# Chlamydomonas reinhardtii CHLRE_12g500150v5 (Aldehyde dehydrogenase domain-containing protein)

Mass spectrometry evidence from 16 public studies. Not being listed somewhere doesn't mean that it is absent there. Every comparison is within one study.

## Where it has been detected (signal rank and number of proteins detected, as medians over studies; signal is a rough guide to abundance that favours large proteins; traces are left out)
• cultured cells | rank 460 of 2400 (12 studies, middle half 270 to 690)

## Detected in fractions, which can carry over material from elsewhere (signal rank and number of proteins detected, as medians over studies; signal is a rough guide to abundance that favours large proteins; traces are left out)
• cultured cells, mitochondria | rank 52 of 600 (1 study)
• cultured cells, thylakoid membranes | rank 200 of 1300 (1 study)
• cultured cells, membranes | rank 510 of 1800 (1 study)
• cultured cells, thylakoids | rank 630 of 2200 (1 study)

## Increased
• very low CO2 (24 h) vs high CO2, in wild type — Chlamydomonas reinhardtii CC-4349 cells grown photoautotrophically — 1.8× (n=6)